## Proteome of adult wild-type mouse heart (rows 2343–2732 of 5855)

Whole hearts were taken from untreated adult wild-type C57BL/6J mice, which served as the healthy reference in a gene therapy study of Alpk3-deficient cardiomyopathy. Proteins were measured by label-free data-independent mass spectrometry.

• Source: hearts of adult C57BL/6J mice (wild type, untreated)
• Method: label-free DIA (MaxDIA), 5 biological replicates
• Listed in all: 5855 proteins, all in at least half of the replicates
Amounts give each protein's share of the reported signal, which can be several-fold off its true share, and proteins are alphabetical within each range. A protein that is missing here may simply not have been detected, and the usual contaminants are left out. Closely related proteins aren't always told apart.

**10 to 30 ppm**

| gene name | description |
| --- | --- |
| Abcb10 | ATP-binding cassette sub-family B member 10, mitochondrial |
| Ablim2 | Actin-binding LIM protein 2 |
| Acbd3 | Golgi resident protein GCP60 |
| Acot1 | Acyl-coenzyme A thioesterase 1 |
| Acss2 | Acetyl-coenzyme A synthetase, cytoplasmic |
| Adamtsl5 | ADAMTS-like 5 |
| Adcy6 | Adenylate cyclase type 6 |
| Add1 | Alpha-adducin |
| Afap1l1 | Actin filament-associated protein 1-like 1 |
| Aimp2 | Aminoacyl tRNA synthase complex-interacting multifunctional protein 2 |
| Akap10 | A-kinase anchor protein 10, mitochondrial |
| Aktip | AKT-interacting protein |
| Aldh1a2 | Retinal dehydrogenase 2 |
| Aldob | Fructose-bisphosphate aldolase B |
| Alkbh7 | Alpha-ketoglutarate-dependent dioxygenase alkB homolog 7, mitochondrial |
| Ankrd1 | Ankyrin repeat domain-containing protein 1 |
| Apmap | Adipocyte plasma membrane-associated protein |
| Arf4 | ADP-ribosylation factor 4 |
| Arfgef2 | Brefeldin A-inhibited guanine nucleotide-exchange protein 2 |
| Arhgap1 | Rho GTPase-activating protein 1 |
| Arhgap21 | Rho GTPase-activating protein 21 |
| Arhgef12 | Rho guanine nucleotide exchange factor 12 |
| Arid1a | AT-rich interactive domain-containing protein 1A |
| Arih1 | E3 ubiquitin-protein ligase ARIH1 |
| Arpc1b | Actin-related protein 2/3 complex subunit 1B |
| Atg9a | Autophagy-related protein 9A |
| Atl2 | Atlastin-2 |
| Atp1a4 | Sodium/potassium-transporting ATPase subunit alpha-4 |
| Atp1b3 | Sodium/potassium-transporting ATPase subunit beta-3 |
| Atp6v1e1 | V-type proton ATPase subunit E 1 |
| Atp8a1 | Phospholipid-transporting ATPase IA |
| Atp9b | Probable phospholipid-transporting ATPase IIB |
| Atxn10 | Ataxin-10 |
| Blmh | Bleomycin hydrolase |
| Bod1l | Biorientation of chromosomes in cell division protein 1-like 1 |
| Btnl9 | Butyrophilin-like protein 9 |
| C6 | Complement component C6 |
| Ca4 | Carbonic anhydrase 4 |
| Cacybp | Calcyclin-binding protein |
| Camk1 | Calcium/calmodulin-dependent protein kinase type 1 |
| Ccpg1 | Cell cycle progression protein 1 |
| Cd200 | OX-2 membrane glycoprotein |
| Cd2ap | CD2-associated protein |
| Cd34 | Hematopoietic progenitor cell antigen CD34 |
| Cdc5l | Cell division cycle 5-like protein |
| Cdk16 | Cyclin-dependent kinase 16 |
| Cep131 | Centrosomal protein of 131 kDa |
| Cfi | Complement factor I |
| Chmp1b1 | Charged multivesicular body protein 1B1 |
| Chordc1 | Cysteine and histidine-rich domain-containing protein 1 |
| Chpt1 | Cholinephosphotransferase 1 |
| Clta | Clathrin light chain A |
| Cmpk2 | UMP-CMP kinase 2, mitochondrial |
| Cnn3 | Calponin-3 |
| Cnot11 | CCR4-NOT transcription complex subunit 11 |
| Coasy | Bifunctional coenzyme A synthase |
| Col5a1 | Collagen alpha-1(V) chain |
| Cox15 | Heme A synthase COX15 |
| Cpne1 | Copine-1 |
| Cpne3 | Copine-3 |
| Cpq | Carboxypeptidase Q |
| Csde1 | Cold shock domain-containing protein E1 |
| Csl | Citrate synthase |
| Csnk1a1 | Casein kinase I isoform alpha |
| Csnk2b | Casein kinase II subunit beta |
| Cspg4 | Chondroitin sulfate proteoglycan 4 |
| Cstf1 | Cleavage stimulation factor subunit 1 |
| Cul4a | Cullin-4A |
| Cyrib | CYFIP-related Rac1 interactor B |
| Dazap1 | DAZ-associated protein 1 |
| Dcaf6 | DDB1- and CUL4-associated factor 6 |
| Ddah2 | Putative hydrolase DDAH2 |
| Ddx6 | Probable ATP-dependent RNA helicase DDX6 |
| Dhrs7b | Dehydrogenase/reductase SDR family member 7B |
| Dis3 | Exosome complex exonuclease RRP44 |
| Dnajb2 | DnaJ homolog subfamily B member 2 |
| Dnajc10 | DnaJ homolog subfamily C member 10 |
| Dnajc24 | DnaJ homolog subfamily C member 24 |
| Dock9 | Dedicator of cytokinesis protein 9 |
| Dtd2 | D-aminoacyl-tRNA deacylase 2 |
| Dynll1 | Dynein light chain 1, cytoplasmic |
| Echdc1 | Ethylmalonyl-CoA decarboxylase |
| Eef1e1 | Eukaryotic translation elongation factor 1 epsilon-1 |
| Efr3a | Protein EFR3 homolog A |
| Egfr | Epidermal growth factor receptor |
| Eif3e | Eukaryotic translation initiation factor 3 subunit E |
| Eif3g | Eukaryotic translation initiation factor 3 subunit G |
| Eif3j1/Eif3j2 | Eukaryotic translation initiation factor 3 subunit J-A |
| Eif4g3 | Eukaryotic translation initiation factor 4 gamma 3 |
| Eif5b | Eukaryotic translation initiation factor 5B |
| Elavl1 | ELAV-like protein 1 |
| Epb41l2 | Band 4.1-like protein 2 |
| Epdr1 | Mammalian ependymin-related protein 1 |
| Esyt2 | Extended synaptotagmin-2 |
| Etf1 | Eukaryotic peptide chain release factor subunit 1 |
| Faf1 | FAS-associated factor 1 |
| Fam3c | Protein FAM3C |
| Fam98a | Protein FAM98A |
| Farsa | Phenylalanine--tRNA ligase alpha subunit |
| Fdps | Farnesyl pyrophosphate synthase |
| Fdxr | NADPH:adrenodoxin oxidoreductase, mitochondrial |
| Fhod3 | FH1/FH2 domain-containing protein 3 |
| Fmo1 | Flavin-containing monooxygenase 1 |
| Fntb | Protein farnesyltransferase subunit beta |
| Frmd4a | FERM domain-containing protein 4A |
| Fscn1 | Fascin |
| Galm | Galactose mutarotase |
| Gba1 | Lysosomal acid glucosylceramidase |
| Gcat | 2-amino-3-ketobutyrate coenzyme A ligase, mitochondrial |
| Ggct | Gamma-glutamylcyclotransferase |
| Gid8 | Glucose-induced degradation protein 8 homolog |
| Gipc1 | PDZ domain-containing protein GIPC1 |
| Glg1 | Golgi apparatus protein 1 |
| Gls | Glutaminase kidney isoform, mitochondrial |
| Gm58354 | Predicted gene, 58354 |
| Gna11 | Guanine nucleotide-binding protein subunit alpha-11 |
| Gp1ba | Platelet glycoprotein Ib alpha chain |
| Gp5 | Platelet glycoprotein V |
| Gpam | Glycerol-3-phosphate acyltransferase 1, mitochondrial |
| Gpihbp1 | Glycosylphosphatidylinositol-anchored high density lipoprotein-binding protein 1 |
| Gsr | Glutathione reductase, mitochondrial |
| Gss | Glutathione synthetase |
| Gstt1 | Glutathione S-transferase theta-1 |
| Gtf3c5 | General transcription factor 3C polypeptide 5 |
| Hnmt | Histamine N-methyltransferase |
| Homer3 | Homer protein homolog 3 |
| Hras | GTPase HRas |
| Hsd17b12 | Very-long-chain 3-oxoacyl-CoA reductase |
| Impdh2 | Inosine-5'-monophosphate dehydrogenase 2 |
| Inpp1 | Inositol polyphosphate 1-phosphatase |
| Itga1 | Integrin alpha-1 |
| Itga2b | Integrin alpha-IIb |
| Itgb3 | Integrin beta-3 |
| Itm2b | Integral membrane protein 2B |
| Khsrp | Far upstream element-binding protein 2 |
| Larp7 | La-related protein 7 |
| Lmod3 | Leiomodin-3 |
| Lrrc8c | Volume-regulated anion channel subunit LRRC8C |
| Lsmem1 | Leucine-rich single-pass membrane protein 1 |
| Ly6c1 | Lymphocyte antigen 6C1 |
| Map2k1 | Dual specificity mitogen-activated protein kinase kinase 1 |
| Map3k5 | Mitogen-activated protein kinase kinase kinase 5 |
| Mapk3 | Mitogen-activated protein kinase 3 |
| Mapk9 | Mitogen-activated protein kinase 9 |
| Mapkapk2 | MAP kinase-activated protein kinase 2 |
| Mars2 | Methionine--tRNA ligase, mitochondrial |
| Masp2 | Mannan-binding lectin serine protease 2 |
| Mast2 | Microtubule-associated serine/threonine-protein kinase 2 |
| Mbd2 | Methyl-CpG-binding domain protein 2 |
| Men1 | Menin |
| Mfap4 | Microfibril-associated glycoprotein 4 |
| Mlec | Malectin |
| Mmgt1 | ER membrane protein complex subunit 5 |
| Mrpl10 | Large ribosomal subunit protein uL10m |
| Mrpl11 | Large ribosomal subunit protein uL11m |
| Mrpl14 | Large ribosomal subunit protein uL14m |
| Mrpl16 | Large ribosomal subunit protein uL16m |
| Mrpl21 | Large ribosomal subunit protein bL21m |
| Mrpl24 | Large ribosomal subunit protein uL24m |
| Mrpl37 | Large ribosomal subunit protein mL37 |
| Mrpl43 | Large ribosomal subunit protein mL43 |
| Mrpl44 | Large ribosomal subunit protein mL44 |
| Mrpl55 | Large ribosomal subunit protein mL55 |
| Mrps10 | Small ribosomal subunit protein uS10m |
| Mrps26 | Small ribosomal subunit protein mS26 |
| Mrps30 | Large ribosomal subunit protein mL65 |
| Mrps31 | Small ribosomal subunit protein mS31 |
| Mrps7 | Small ribosomal subunit protein uS7m |
| Mterf2 | Transcription termination factor 2, mitochondrial |
| Mtmr1 | Phosphatidylinositol-3-phosphate phosphatase MTMR1 |
| Mtmr6 | Phosphatidylinositol-3,5-bisphosphate 3-phosphatase MTMR6 |
| Mtrf1l | Peptide chain release factor 1-like, mitochondrial |
| Myh7b | Myosin-7B |
| Myo18b | Myosin XVIIIb |
| Naa15 | N-alpha-acetyltransferase 15, NatA auxiliary subunit |
| Nae1 | NEDD8-activating enzyme E1 regulatory subunit |
| Ndufaf7 | Protein arginine methyltransferase NDUFAF7, mitochondrial |
| Nectin2 | Nectin-2 |
| Nhlrc2 | NHL repeat-containing protein 2 |
| Nln | Neurolysin, mitochondrial |
| Nnt | NAD(P) transhydrogenase, mitochondrial |
| Npepl1 | Probable aminopeptidase NPEPL1 |
| Nt5c2 | Cytosolic purine 5'-nucleotidase |
| Nt5c3b | 7-methylguanosine phosphate-specific 5'-nucleotidase |
| Nudt19 | Acyl-coenzyme A diphosphatase NUDT19 |
| Nudt21 | Cleavage and polyadenylation specificity factor subunit 5 |
| Nudt6 | Nucleoside diphosphate-linked moiety X motif 6 |
| Ogt | UDP-N-acetylglucosamine--peptide N-acetylglucosaminyltransferase 110 kDa subunit |
| Otud4 | OTU domain-containing protein 4 |
| Oxa1l | Mitochondrial inner membrane protein OXA1L |
| P4ha1 | Prolyl 4-hydroxylase subunit alpha-1 |
| Pacs1 | Phosphofurin acidic cluster sorting protein 1 |
| Pakap | PALM2-AKAP2 fusion protein |
| Papln | Papilin |
| Parl | Presenilin-associated rhomboid-like protein, mitochondrial |
| Parp4 | Protein mono-ADP-ribosyltransferase PARP4 |
| Pbxip1 | Pre-B-cell leukemia transcription factor-interacting protein 1 |
| Pcsk6 | Proprotein convertase subtilisin/kexin type 6 |
| Pcyt1a | Choline-phosphate cytidylyltransferase A |
| Pde3a | cGMP-inhibited 3',5'-cyclic phosphodiesterase 3A |
| Pfdn6 | Prefoldin subunit 6 |
| Phka1 | Phosphorylase b kinase regulatory subunit alpha, skeletal muscle isoform |
| Phkb | Phosphorylase b kinase regulatory subunit beta |
| Phldb1 | Pleckstrin homology-like domain family B member 1 |
| Picalm | Phosphatidylinositol-binding clathrin assembly protein |
| Pik3r4 | Phosphoinositide 3-kinase regulatory subunit 4 |
| Pisd | Phosphatidylserine decarboxylase proenzyme, mitochondrial |
| Pitpnm2 | Membrane-associated phosphatidylinositol transfer protein 2 |
| Pkp4 | Plakophilin-4 |
| Polr2a | DNA-directed RNA polymerase II subunit RPB1 |
| Polrmt | DNA-directed RNA polymerase, mitochondrial |
| Postn | Periostin |
| Ppil1 | Peptidyl-prolyl cis-trans isomerase-like 1 |
| Ppp2ca | Serine/threonine-protein phosphatase 2A catalytic subunit alpha isoform |
| Prmt1 | Protein arginine N-methyltransferase 1 |
| Prob1 | Proline rich basic protein 1 |
| Prorp | Mitochondrial ribonuclease P catalytic subunit |
| Prpf19 | Pre-mRNA-processing factor 19 |
| Prpf3 | U4/U6 small nuclear ribonucleoprotein Prp3 |
| Prpsap1 | Phosphoribosyl pyrophosphate synthase-associated protein 1 |
| Prrc2b | Protein PRRC2B |
| Prune1 | Exopolyphosphatase PRUNE1 |
| Ptprc | Receptor-type tyrosine-protein phosphatase C |
| Ptrhd1 | Putative peptidyl-tRNA hydrolase PTRHD1 |
| Purb | Transcriptional regulator protein Pur-beta |
| QNG1 | Queuosine 5'-phosphate N-glycosylase/hydrolase |
| Rab12 | Ras-related protein Rab-12 |
| Rab24 | Ras-related protein Rab-24 |
| Rab27b | Ras-related protein Rab-27B |
| Rab3a | Ras-related protein Rab-3A |
| Rassf8 | Ras association domain-containing protein 8 |
| Rb1cc1 | RB1-inducible coiled-coil protein 1 |
| Rdh14 | Retinol dehydrogenase 14 |
| Rexo2 | Oligoribonuclease, mitochondrial |
| Rfk | Riboflavin kinase |
| Rgs6 | Regulator of G-protein signaling 6 |
| Rheb | GTP-binding protein Rheb |
| Rhot2 | Mitochondrial Rho GTPase 2 |
| Rida | 2-iminobutanoate/2-iminopropanoate deaminase |
| Rilp | Rab-interacting lysosomal protein |
| Rmnd5a | E3 ubiquitin-protein ligase RMND5A |
| Rnf114 | E3 ubiquitin-protein ligase RNF114 |
| Rnf213 | E3 ubiquitin-protein ligase RNF213 |
| Rnpep | Aminopeptidase B |
| Rpl29 | Large ribosomal subunit protein eL29 |
| Rrad | GTP-binding protein RAD |
| Rrbp1 | Ribosome-binding protein 1 |
| Rsl1d1 | Ribosomal L1 domain-containing protein 1 |
| Ruvbl1 | RuvB-like 1 |
| Sarnp | SAP domain-containing ribonucleoprotein |
| Scfd2 | Sec1 family domain-containing protein 2 |
| Sco2 | Protein SCO2 homolog, mitochondrial |
| Sec23ip | SEC23-interacting protein |
| Selenop | Selenoprotein P |
| Serpind1 | Heparin cofactor 2 |
| Sh3pxd2a | SH3 and PX domain-containing protein 2A |
| Sirt2 | NAD-dependent protein deacetylase sirtuin-2 |
| Slc20a2 | Sodium-dependent phosphate transporter 2 |
| Slc25a51 | Mitochondrial nicotinamide adenine dinucleotide transporter SLC25A51 |
| Slc44a1 | Choline transporter-like protein 1 |
| Smarca4 | SWI/SNF-related matrix-associated actin-dependent regulator of chromatin subfamily A member 4 |
| Smc3 | Structural maintenance of chromosomes protein 3 |
| Snrpa | U1 small nuclear ribonucleoprotein A |
| Snrpf | Small nuclear ribonucleoprotein F |
| Snx2 | Sorting nexin-2 |
| Spcs1 | Signal peptidase complex subunit 1 |
| Srm | Spermidine synthase |
| Ssb | Lupus La protein homolog |
| Sspn | Sarcospan |
| Stau2 | Double-stranded RNA-binding protein Staufen homolog 2 |
| Stk24/Stk26 | Serine/threonine-protein kinase 24 |
| Stk38 | Serine/threonine-protein kinase 38 |
| Strip2 | Striatin-interacting proteins 2 |
| Stx12 | Syntaxin-12 |
| Stxbp3 | Syntaxin-binding protein 3 |
| Styxl2 | Serine/threonine/tyrosine-interacting-like protein 2 |
| Sun2 | SUN domain-containing protein 2 |
| Tars2 | Threonine--tRNA ligase, mitochondrial |
| Tbcb | Tubulin-folding cofactor B |
| Tbl1xr1/Tbl1x | F-box-like/WD repeat-containing protein TBL1XR1 |
| Tgfbi | Transforming growth factor-beta-induced protein ig-h3 |
| Them4 | Acyl-coenzyme A thioesterase THEM4 |
| Thnsl1 | Threonine synthase-like 1 |
| Thumpd1 | THUMP domain-containing protein 1 |
| Timm17b | Mitochondrial import inner membrane translocase subunit Tim17-B |
| Tjp1 | Tight junction protein 1 |
| Tma7 | Translation machinery-associated protein 7 |
| Tmed4 | Transmembrane emp24 domain-containing protein 4 |
| Tmed7 | Transmembrane emp24 domain-containing protein 7 |
| Tmem205 | Transmembrane protein 205 |
| Tmt1a | Methyltransferase like 7A1 |
| Tmtc3 | Protein O-mannosyl-transferase TMTC3 |
| Tmx4 | Thioredoxin-related transmembrane protein 4 |
| Trappc3 | Trafficking protein particle complex subunit 3 |
| Trmt10c | tRNA methyltransferase 10 homolog C |
| Txndc12 | Thioredoxin domain-containing protein 12 |
| Txndc5 | Thioredoxin domain-containing protein 5 |
| Ube2b | Ubiquitin-conjugating enzyme E2 B |
| Ube2i | SUMO-conjugating enzyme UBC9 |
| Ubqln1 | Ubiquilin-1 |
| Ubr4 | E3 ubiquitin-protein ligase UBR4 |
| Ucp3 | Putative mitochondrial transporter UCP3 |
| Ufc1 | Ubiquitin-fold modifier-conjugating enzyme 1 |
| Ufd1 | Ubiquitin recognition factor in ER-associated degradation protein 1 |
| Uqcc4 | Ubiquinol-cytochrome c reductase complex assembly factor 4 |
| Uqcc5 | Ubiquinol-cytochrome c reductase complex assembly factor 5 |
| Vat1 | Synaptic vesicle membrane protein VAT-1 homolog |
| Vps13a | Intermembrane lipid transfer protein VPS13A |
| Vps28 | Vacuolar protein sorting-associated protein 28 homolog |
| Wasf2 | Actin-binding protein WASF2 |
| Xpo5 | Exportin-5 |
| Xrcc6 | X-ray repair cross-complementing protein 6 |
| Ybx3 | Y-box-binding protein 3 |
| Zfyve27 | Protrudin |
| Znf512 | Zinc finger protein 512 |
| Znfx1 | NFX1-type zinc finger-containing protein 1 |

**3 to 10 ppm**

| symbol | name |
| --- | --- |
| Abcf2 | ATP-binding cassette sub-family F member 2 |
| Acap2 | Arf-GAP with coiled-coil, ANK repeat and PH domain-containing protein 2 |
| Acin1 | Apoptotic chromatin condensation inducer in the nucleus |
| Acly | ATP-citrate synthase |
| Acy1 | Aminoacylase-1 |
| Aldh16a1 | Aldehyde dehydrogenase family 16 member A1 |
| Aldh3a2 | Aldehyde dehydrogenase family 3 member A2 |
| Atrx | Transcriptional regulator ATRX |
| Bin2 | Bridging integrator 2 |
| Bltp2 | Bridge-like lipid transfer protein family member 2 |
| Camk2g | Calcium/calmodulin-dependent protein kinase type II subunit gamma |
| Cbx3 | Chromobox protein homolog 3 |
| Ccz1 | Vacuolar fusion protein CCZ1 homolog |
| Cd300lg | CMRF35-like molecule 9 |
| Cd38 | ADP-ribosyl cyclase/cyclic ADP-ribose hydrolase 1 |
| Cdk5 | Cyclin-dependent kinase 5 |
| Chp1 | Calcineurin B homologous protein 1 |
| Cnn2 | Calponin-2 |
| Col18a1 | Collagen alpha-1(XVIII) chain |
| Cst3 | Cystatin-C |
| Dnajc9 | DnaJ homolog subfamily C member 9 |
| Emc3 | ER membrane protein complex subunit 3 |
| Emd | Emerin |
| Fasn | Fatty acid synthase |
| Fbln1 | Fibulin-1 |
| Fitm2 | Acyl-coenzyme A diphosphatase FITM2 |
| Fubp3 | Far upstream element (FUSE) binding protein 3 |
| G3bp2 | Ras GTPase-activating protein-binding protein 2 |
| Gbp7 | Guanylate-binding protein 7 |
| Gcc2 | GRIP and coiled-coil domain-containing protein 2 |
| Grsf1 | G-rich sequence factor 1 |
| H1-1 | Histone H1.1 |
| Hnrnph2 | Heterogeneous nuclear ribonucleoprotein H2 |
| Ilf2 | Interleukin enhancer-binding factor 2 |
| Ilvbl | 2-hydroxyacyl-CoA lyase 2 |
| Ipo11 | Importin-11 |
| Irgm1 | Immunity-related GTPase family M protein 1 |
| Ivns1abp | Influenza virus NS1A-binding protein homolog |
| Jcad | Junctional cadherin 5-associated protein |
| Kiaa1671 | Uncharacterized protein KIAA1671 |
| Klhl40 | Kelch-like protein 40 |
| Kpna3 | Importin subunit alpha-4 |
| Lactb2 | Endoribonuclease LACTB2 |
| Manf | Mesencephalic astrocyte-derived neurotrophic factor |
| Mef2d | Myocyte-specific enhancer factor 2D |
| Mpp1 | 55 kDa erythrocyte membrane protein |
| Mrps18b | Small ribosomal subunit protein mS40 |
| Mtpap | Poly(A) RNA polymerase, mitochondrial |
| Mtpn | Myotrophin |
| Mydgf | Myeloid-derived growth factor |
| Myg1 | MYG1 exonuclease |
| Niban1 | Protein Niban 1 |
| Nmt1 | Glycylpeptide N-tetradecanoyltransferase 1 |
| Oma1 | Metalloendopeptidase OMA1, mitochondrial |
| Ostf1 | Osteoclast-stimulating factor 1 |
| Pabpc1 | Polyadenylate-binding protein 1 |
| Pak2 | Serine/threonine-protein kinase PAK 2 |
| Pepd | Xaa-Pro dipeptidase |
| Pigu | GPI-anchor transamidase component PIGU |
| Plaa | Phospholipase A-2-activating protein |
| Pon1 | Serum paraoxonase/arylesterase 1 |
| Rtf1 | RNA polymerase-associated protein RTF1 homolog |
| Samhd1 | Deoxynucleoside triphosphate triphosphohydrolase SAMHD1 |
| Scly | Selenocysteine lyase |
| Serpina7 | Thyroxine-binding globulin |
| Spcs3 | Signal peptidase complex subunit 3 |
| Tmem70 | Transmembrane protein 70, mitochondrial |
| Tram1 | Translocating chain-associated membrane protein 1 |
| Trip10 | Cdc42-interacting protein 4 |
| Upf1 | Regulator of nonsense transcripts 1 |
| Vamp5 | Vesicle-associated membrane protein 5 |
| Vti1b | Vesicle transport through interaction with t-SNAREs homolog 1B |
| Yme1l1 | ATP-dependent zinc metalloprotease YME1L1 |
| Zmpste24 | CAAX prenyl protease 1 homolog |